Plasmodium falciparum PF3D7_0823900 Dicarboxylate/tricarboxylate carrier

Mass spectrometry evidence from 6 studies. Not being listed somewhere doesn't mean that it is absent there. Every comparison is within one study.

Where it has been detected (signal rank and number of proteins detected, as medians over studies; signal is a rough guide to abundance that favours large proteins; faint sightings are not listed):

* gametocytes [no. 290 of 4300 (1 study)]
* cultured cells [no. 620 of 3800 (2 studies, 570 to 670)]
* stage V gametocytes [no. 510 of 2300 (1 study)]
* asexual blood stage (Plasmodium falciparum with Homo sapiens) [no. 1100 of 5900 (1 study)]
* cultured cells (Plasmodium falciparum with Homo sapiens) [no. 1400 of 2500 (1 study)]

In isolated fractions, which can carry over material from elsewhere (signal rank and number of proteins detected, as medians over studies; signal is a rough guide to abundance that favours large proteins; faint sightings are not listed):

* gametocytes, 35-45% sucrose fraction [no. 130 of 1700 (1 study)]
* gametocytes, 45-60% sucrose fraction [no. 200 of 1700 (1 study)]
* gametocytes, 25-35% sucrose fraction [no. 250 of 1600 (1 study)]